Asn-Leu-Pro-Pro

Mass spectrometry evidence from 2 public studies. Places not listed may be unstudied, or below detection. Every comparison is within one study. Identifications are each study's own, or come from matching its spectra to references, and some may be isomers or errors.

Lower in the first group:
- MMV000073 vs DMSO, in trophozoite-stage Plasmodium falciparum 3D7 parasites in cultured human red blood cells: quantified only in DMSO control (n=4)
- MMV397264 vs DMSO, in trophozoite-stage Plasmodium falciparum 3D7 parasites in cultured human red blood cells: quantified only in DMSO control (n=4)
- OSM-S-313 vs DMSO, in trophozoite-stage Plasmodium falciparum 3D7 parasites in cultured human red blood cells: quantified only in DMSO control (n=4)
- OZ277 (6 h) vs DMSO (6 h), in ring-stage Plasmodium falciparum 3D7 parasites in infected human red blood cells: 3.7× (n=4)
- OZ439 (6 h) vs DMSO (6 h), in ring-stage Plasmodium falciparum 3D7 parasites in infected human red blood cells: 3.4× (n=4)